Title: PF3D7_0922700 – Pre-mRNA-splicing factor 18 in Plasmodium falciparum

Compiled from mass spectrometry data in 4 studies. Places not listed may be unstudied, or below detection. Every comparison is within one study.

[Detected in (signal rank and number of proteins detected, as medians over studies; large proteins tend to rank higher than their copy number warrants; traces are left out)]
cultured cells (Plasmodium falciparum with Homo sapiens); no. 810 of 2500 (1 study)
gametocytes; no. 1600 of 4300 (1 study)
asexual blood stage (Plasmodium falciparum with Homo sapiens); no. 2100 of 5900 (1 study)
cultured cells; no. 2100 of 3800 (2 studies, 1900 to 2200)